== 5,6-Dimethylbenzimidazole ==

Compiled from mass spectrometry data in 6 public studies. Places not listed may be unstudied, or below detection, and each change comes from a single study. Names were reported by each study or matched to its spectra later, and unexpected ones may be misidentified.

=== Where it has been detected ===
- urine (Homo sapiens) — 1 study
- feces (Homo sapiens) — 1 study
- blood serum (Homo sapiens) — 1 study
- clear cell renal cell carcinoma (Homo sapiens) — 1 study
- kidney (Homo sapiens) — 1 study
- liver (Macaca fascicularis) — 1 study
- blood serum (Macaca fascicularis) — 1 study
- hepatic portal vein serum (Macaca fascicularis) — 1 study
- liver (Mus musculus) — 1 study

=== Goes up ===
- colorectal cancer vs healthy controls, in human feces: 2× (n=30)